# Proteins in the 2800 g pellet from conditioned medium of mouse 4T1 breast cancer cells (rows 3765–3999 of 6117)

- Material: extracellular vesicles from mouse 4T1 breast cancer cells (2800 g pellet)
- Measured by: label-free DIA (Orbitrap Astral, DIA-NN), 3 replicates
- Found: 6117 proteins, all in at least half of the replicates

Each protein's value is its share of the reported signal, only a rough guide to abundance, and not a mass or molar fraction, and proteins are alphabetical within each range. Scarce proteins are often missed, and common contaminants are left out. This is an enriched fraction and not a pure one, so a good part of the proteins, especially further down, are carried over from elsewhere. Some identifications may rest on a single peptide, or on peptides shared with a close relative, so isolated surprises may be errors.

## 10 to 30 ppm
{"gene_name": "Acsf2", "usual_location": "mitochondrion"}
{"gene_name": "Adat3", "usual_location": ""}
{"gene_name": "Adi1", "usual_location": "cytoplasm and nucleus"}
{"gene_name": "Ahcyl2", "usual_location": "cytoplasm and microsome"}
{"gene_name": "Aldh6a1", "usual_location": "mitochondrion"}
{"gene_name": "Anapc7", "usual_location": "cytoplasm and cytoskeleton"}
{"gene_name": "Ano9", "usual_location": "cell membrane and endoplasmic reticulum"}
{"gene_name": "Ap1s3", "usual_location": "Golgi and cytoplasmic vesicle membrane"}
{"gene_name": "Arglu1", "usual_location": "nucleus and chromosome"}
{"gene_name": "Arhgap27", "usual_location": "cytoplasm and membrane"}
{"gene_name": "Arhgap35", "usual_location": "cytoplasm and cytoskeleton"}
{"gene_name": "Arhgdib", "usual_location": "cytoplasm and cytosol"}
{"gene_name": "Arl2bp", "usual_location": "cytoplasm and mitochondrion"}
{"gene_name": "Arvcf", "usual_location": "cell junction and adherens junction"}
{"gene_name": "Atg3", "usual_location": "cytoplasm"}
{"gene_name": "Atp10a", "usual_location": "cell membrane and endoplasmic reticulum"}
{"gene_name": "Aup1", "usual_location": "endoplasmic reticulum and lipid droplet"}
{"gene_name": "B3glct", "usual_location": "endoplasmic reticulum"}
{"gene_name": "B4galt4", "usual_location": "Golgi and secreted"}
{"gene_name": "B4galt7", "usual_location": "Golgi"}
{"gene_name": "Bnip2", "usual_location": "cytoplasm and perinuclear region"}
{"gene_name": "Bri3", "usual_location": "lysosome and cytoplasm"}
{"gene_name": "Bspry", "usual_location": "cytoplasm and membrane"}
{"gene_name": "Ca13", "usual_location": ""}
{"gene_name": "Calcoco1", "usual_location": "cytoplasm and nucleus"}
{"gene_name": "Ccny", "usual_location": "cell membrane"}
{"gene_name": "Cdc42bpa", "usual_location": "cytoplasm and cell projection"}
{"gene_name": "Cdk9", "usual_location": "nucleus and cytoplasm"}
{"gene_name": "Chordc1", "usual_location": ""}
{"gene_name": "Cnnm2", "usual_location": "cell membrane"}
{"gene_name": "Cnot3", "usual_location": "nucleus and cytoplasm"}
{"gene_name": "Cobll1", "usual_location": ""}
{"gene_name": "Commd8", "usual_location": "cytoplasm and nucleus"}
{"gene_name": "Cox18", "usual_location": "mitochondrion"}
{"gene_name": "Crtap", "usual_location": "secreted and extracellular space"}
{"gene_name": "Csde1", "usual_location": "cytoplasm and stress granule"}
{"gene_name": "Csf1", "usual_location": "cell membrane and secreted"}
{"gene_name": "Csgalnact2", "usual_location": "Golgi"}
{"gene_name": "Cstf2", "usual_location": "nucleus"}
{"gene_name": "Cyba", "usual_location": "cell membrane"}
{"gene_name": "Cyth2", "usual_location": "cell membrane and cytoplasm"}
{"gene_name": "Ddi2", "usual_location": "cytoplasm and cytosol"}
{"gene_name": "Dhdds", "usual_location": "endoplasmic reticulum"}
{"gene_name": "Dhx8", "usual_location": "nucleus"}
{"gene_name": "Dmac2l", "usual_location": "mitochondrion"}
{"gene_name": "Dnajb6", "usual_location": "cytoplasm and perinuclear region"}
{"gene_name": "Dnph1", "usual_location": "cytoplasm and nucleus"}
{"gene_name": "Dph2", "usual_location": ""}
{"gene_name": "Dpp9", "usual_location": "cytoplasm and cytosol"}
{"gene_name": "Drap1", "usual_location": "nucleus"}
{"gene_name": "Dtnb", "usual_location": "cytoplasm and postsynaptic density"}
{"gene_name": "Dtnbp1", "usual_location": "cytoplasm and cytoplasmic vesicle membrane"}
{"gene_name": "Erfe", "usual_location": "secreted"}
{"gene_name": "Evc2", "usual_location": "cell membrane and cytoplasm"}
{"gene_name": "F13b", "usual_location": "secreted"}
{"gene_name": "Fam50a", "usual_location": "nucleus"}
{"gene_name": "Fam53c", "usual_location": ""}
{"gene_name": "Farp2", "usual_location": ""}
{"gene_name": "Fastkd2", "usual_location": "mitochondrion"}
{"gene_name": "Fbxo3", "usual_location": "nucleus"}
{"gene_name": "Fnbp1", "usual_location": "cytoplasm and cytoskeleton"}
{"gene_name": "Frmd6", "usual_location": "cytoplasm and cell membrane"}
{"gene_name": "Fut11", "usual_location": "endoplasmic reticulum"}
{"gene_name": "Gale", "usual_location": ""}
{"gene_name": "Glipr2", "usual_location": "Golgi"}
{"gene_name": "Gls2", "usual_location": "mitochondrion"}
{"gene_name": "Gmip", "usual_location": ""}
{"gene_name": "Gnptg", "usual_location": "secreted and Golgi"}
{"gene_name": "Gpt2", "usual_location": ""}
{"gene_name": "Gstcd", "usual_location": "cytoplasm"}
{"gene_name": "Gtf3c1", "usual_location": "nucleus"}
{"gene_name": "Gtpbp3", "usual_location": "mitochondrion"}
{"gene_name": "H2-T23", "usual_location": "membrane"}
{"gene_name": "Hccs", "usual_location": "mitochondrion and membrane"}
{"gene_name": "Heatr3", "usual_location": ""}
{"gene_name": "Hip1", "usual_location": "cytoplasm and nucleus"}
{"gene_name": "Hmgn2", "usual_location": "nucleus and cytoplasm"}
{"gene_name": "Hnrnpll", "usual_location": ""}
{"gene_name": "Hnrnpul1", "usual_location": "nucleus"}
{"gene_name": "Il24", "usual_location": "secreted"}
{"gene_name": "Irf2bpl", "usual_location": "nucleus"}
{"gene_name": "Isg20", "usual_location": "nucleus and nucleolus"}
{"gene_name": "Kbtbd4", "usual_location": ""}
{"gene_name": "Kif2c", "usual_location": "cytoplasm and cytoskeleton"}
{"gene_name": "Kif3b", "usual_location": "cytoplasm and cytoskeleton"}
{"gene_name": "Klhdc8a", "usual_location": ""}
{"gene_name": "Klhl9", "usual_location": ""}
{"gene_name": "Kntc1", "usual_location": "cytoplasm and nucleus"}
{"gene_name": "Lipg", "usual_location": "secreted"}
{"gene_name": "Ltn1", "usual_location": "cytoplasm and cytosol"}
{"gene_name": "Lypla2", "usual_location": "cytoplasm"}
{"gene_name": "Magi1", "usual_location": "cytoplasm and cell membrane"}
{"gene_name": "Mapk9", "usual_location": "cytoplasm and nucleus"}
{"gene_name": "Mark2", "usual_location": "cell membrane and lateral cell membrane"}
{"gene_name": "Marveld2", "usual_location": "cell membrane and cell junction"}
{"gene_name": "Matr3", "usual_location": "nucleus"}
{"gene_name": "Mcrip1", "usual_location": "nucleus and cytoplasm"}
{"gene_name": "Mdp1", "usual_location": ""}
{"gene_name": "Med23", "usual_location": "nucleus"}
{"gene_name": "Metap1", "usual_location": "cytoplasm"}
{"gene_name": "Mfn1", "usual_location": "mitochondrion"}
{"gene_name": "Mindy1", "usual_location": ""}
{"gene_name": "Mndal", "usual_location": "nucleus"}
{"gene_name": "Mon2", "usual_location": "early endosome membrane"}
{"gene_name": "Mpp7", "usual_location": "membrane and lateral cell membrane"}
{"gene_name": "Mrpl3", "usual_location": "mitochondrion"}
{"gene_name": "Mta1", "usual_location": "nucleus and cytoplasm"}
{"gene_name": "Mthfd2l", "usual_location": "mitochondrion"}
{"gene_name": "Mtm1", "usual_location": "cytoplasm and cell membrane"}
{"gene_name": "Mvd", "usual_location": "cytoplasm"}
{"gene_name": "Myorg", "usual_location": "nucleus and endoplasmic reticulum"}
{"gene_name": "Nadsyn1", "usual_location": ""}
{"gene_name": "Ncapd2", "usual_location": "nucleus and cytoplasm"}
{"gene_name": "Nck2", "usual_location": "cytoplasm and endoplasmic reticulum"}
{"gene_name": "Nectin1", "usual_location": "cell membrane and cell junction"}
{"gene_name": "Nedd1", "usual_location": "cytoplasm and cytoskeleton"}
{"gene_name": "Nedd4", "usual_location": "cytoplasm and nucleus"}
{"gene_name": "Nek9", "usual_location": "cytoplasm and nucleus"}
{"gene_name": "Neu3", "usual_location": "cell membrane and membrane"}
{"gene_name": "Nfkb2", "usual_location": "nucleus and cytoplasm"}
{"gene_name": "Nfyb", "usual_location": "nucleus"}
{"gene_name": "Niban1", "usual_location": "cytoplasm and membrane"}
{"gene_name": "Nifk", "usual_location": "nucleus and nucleolus"}
{"gene_name": "Nme6", "usual_location": ""}
{"gene_name": "Nob1", "usual_location": "nucleus"}
{"gene_name": "Nol11", "usual_location": "nucleus and nucleolus"}
{"gene_name": "Nqo2", "usual_location": "cytoplasm"}
{"gene_name": "Ntn1", "usual_location": "secreted and cytoplasm"}
{"gene_name": "Nudt16l1", "usual_location": "nucleus"}
{"gene_name": "Nudt2", "usual_location": ""}
{"gene_name": "Nxf1", "usual_location": "nucleus and nucleoplasm"}
{"gene_name": "Oxsm", "usual_location": "mitochondrion"}
{"gene_name": "Pald1", "usual_location": "cytoplasm and cytosol"}
{"gene_name": "Parp9", "usual_location": "cytoplasm and cytosol"}
{"gene_name": "Pars2", "usual_location": "mitochondrion"}
{"gene_name": "Pawr", "usual_location": "cytoplasm and nucleus"}
{"gene_name": "Pcm1", "usual_location": "cytoplasm and cytoskeleton"}
{"gene_name": "Pcyt2", "usual_location": ""}
{"gene_name": "Pds5b", "usual_location": "nucleus"}
{"gene_name": "Phax", "usual_location": "nucleus and nucleoplasm"}
{"gene_name": "Plaat3", "usual_location": "cell membrane and cytoplasm"}
{"gene_name": "Plekho2", "usual_location": ""}
{"gene_name": "Pnn", "usual_location": "nucleus and cell junction"}
{"gene_name": "Ppcs", "usual_location": ""}
{"gene_name": "Ppp1r13l", "usual_location": "cytoplasm and nucleus"}
{"gene_name": "Ppp1r14b", "usual_location": "cytoplasm"}
{"gene_name": "Ppp1r21", "usual_location": "early endosome"}
{"gene_name": "Ppp2r2d", "usual_location": "cytoplasm"}
{"gene_name": "Ppp4r1", "usual_location": ""}
{"gene_name": "Prepl", "usual_location": "cytoplasm and cytosol"}
{"gene_name": "Prim1", "usual_location": ""}
{"gene_name": "Prnd", "usual_location": "cell membrane"}
{"gene_name": "Prpf31", "usual_location": "nucleus and cajal body"}
{"gene_name": "Ptgr1", "usual_location": "cytoplasm"}
{"gene_name": "Ptp4a1", "usual_location": "cell membrane and early endosome"}
{"gene_name": "Q8R092", "usual_location": "membrane and Golgi"}
{"gene_name": "Qki", "usual_location": "cytoplasm and nucleus"}
{"gene_name": "Rab3gap1", "usual_location": "cytoplasm and endoplasmic reticulum"}
{"gene_name": "Rab6b", "usual_location": "Golgi and endoplasmic reticulum"}
{"gene_name": "Rabac1", "usual_location": "cell membrane and cytoplasm"}
{"gene_name": "Rabl6", "usual_location": "nucleus and cytoplasm"}
{"gene_name": "Rac3", "usual_location": "cytoplasm and endomembrane system"}
{"gene_name": "Ralbp1", "usual_location": "cell membrane and cytoplasm"}
{"gene_name": "Raly", "usual_location": "nucleus"}
{"gene_name": "Rbbp7", "usual_location": "nucleus"}
{"gene_name": "Rbm4", "usual_location": "nucleus and nucleolus"}
{"gene_name": "Rbpj", "usual_location": "nucleus and cytoplasm"}
{"gene_name": "Rhbdl2", "usual_location": "cell membrane"}
{"gene_name": "Rmc1", "usual_location": "lysosome and late endosome membrane"}
{"gene_name": "Rnaset2a", "usual_location": "secreted and lysosome"}
{"gene_name": "Scly", "usual_location": "cytoplasm and cytosol"}
{"gene_name": "Serinc5", "usual_location": "cell membrane"}
{"gene_name": "Sf3b5", "usual_location": "nucleus"}
{"gene_name": "Sh3bp1", "usual_location": "cell projection and cell junction"}
{"gene_name": "Shc1", "usual_location": "cytoplasm and cell junction"}
{"gene_name": "Ska1", "usual_location": "cytoplasm and cytoskeleton"}
{"gene_name": "Slc25a31", "usual_location": "mitochondrion and membrane"}
{"gene_name": "Slc25a45", "usual_location": "mitochondrion"}
{"gene_name": "Slc41a1", "usual_location": "cell membrane and basolateral cell membrane"}
{"gene_name": "Slc44a3", "usual_location": "membrane"}
{"gene_name": "Slc44a4", "usual_location": "membrane and apical cell membrane"}
{"gene_name": "Slirp", "usual_location": "mitochondrion and nucleus"}
{"gene_name": "Smarcb1", "usual_location": "nucleus"}
{"gene_name": "Smg8", "usual_location": ""}
{"gene_name": "Smpd1", "usual_location": "lysosome and lipid droplet"}
{"gene_name": "Snap29", "usual_location": "cytoplasm and Golgi"}
{"gene_name": "Snrpc", "usual_location": "nucleus"}
{"gene_name": "Sparc", "usual_location": "secreted and extracellular space"}
{"gene_name": "Spint2", "usual_location": "cell membrane and cytoplasm"}
{"gene_name": "Srsf6", "usual_location": "nucleus"}
{"gene_name": "Stau2", "usual_location": "cytoplasm and nucleus"}
{"gene_name": "Stim2", "usual_location": "endoplasmic reticulum"}
{"gene_name": "Syne3", "usual_location": "nucleus and rough endoplasmic reticulum"}
{"gene_name": "Tanc1", "usual_location": "postsynaptic density"}
{"gene_name": "Tbc1d1", "usual_location": "nucleus"}
{"gene_name": "Tbc1d9b", "usual_location": "membrane"}
{"gene_name": "Tex10", "usual_location": "nucleus and nucleolus"}
{"gene_name": "Tfb1m", "usual_location": "mitochondrion"}
{"gene_name": "Tfb2m", "usual_location": "mitochondrion"}
{"gene_name": "Thnsl1", "usual_location": ""}
{"gene_name": "Thrap3", "usual_location": "nucleus and nucleoplasm"}
{"gene_name": "Tmco6", "usual_location": "membrane"}
{"gene_name": "Tmem179b", "usual_location": "membrane"}
{"gene_name": "Tmem259", "usual_location": "endoplasmic reticulum"}
{"gene_name": "Tmem70", "usual_location": "mitochondrion"}
{"gene_name": "Tmem79", "usual_location": "lysosome and Golgi"}
{"gene_name": "Tmem94", "usual_location": "endoplasmic reticulum"}
{"gene_name": "Tns3", "usual_location": "cell junction and focal adhesion"}
{"gene_name": "Trappc11", "usual_location": "Golgi"}
{"gene_name": "Trim26", "usual_location": "cytoplasm and nucleus"}
{"gene_name": "Ubac2", "usual_location": "endoplasmic reticulum"}
{"gene_name": "Ube2o", "usual_location": "cytoplasm and nucleus"}
{"gene_name": "Ube2q1", "usual_location": "nucleus and cell projection"}
{"gene_name": "Ubxn4", "usual_location": "endoplasmic reticulum and nucleus"}
{"gene_name": "Unc45a", "usual_location": "cytoplasm and perinuclear region"}
{"gene_name": "Unc5b", "usual_location": "cell membrane and membrane raft"}
{"gene_name": "Uprt", "usual_location": "cytoplasm and nucleus"}
{"gene_name": "Urah", "usual_location": "peroxisome"}
{"gene_name": "Usp8", "usual_location": "cytoplasm and nucleus"}
{"gene_name": "Utp18", "usual_location": "nucleus and nucleolus"}
{"gene_name": "Uxt", "usual_location": "cytoplasm and nucleus"}
{"gene_name": "Vamp5", "usual_location": "cell membrane and endomembrane system"}
{"gene_name": "Vps16", "usual_location": "late endosome membrane and lysosome"}
{"gene_name": "Vps18", "usual_location": "late endosome membrane and lysosome"}
{"gene_name": "Vps35l", "usual_location": "membrane and endosome"}
{"gene_name": "Wdr20", "usual_location": "cytoplasm and nucleus"}
{"gene_name": "Wdr3", "usual_location": "nucleus and nucleolus"}
{"gene_name": "Wdr4", "usual_location": "nucleus and chromosome"}
{"gene_name": "Wdr70", "usual_location": ""}
{"gene_name": "Wipi2", "usual_location": "preautophagosomal structure membrane"}
{"gene_name": "Wwp2", "usual_location": "nucleus"}
{"gene_name": "Zfr", "usual_location": "nucleus and cytoplasm"}
{"gene_name": "Zmym2", "usual_location": "nucleus"}
{"gene_name": "Znf512", "usual_location": "nucleus"}
{"gene_name": "Znrd2", "usual_location": "cytoplasm"}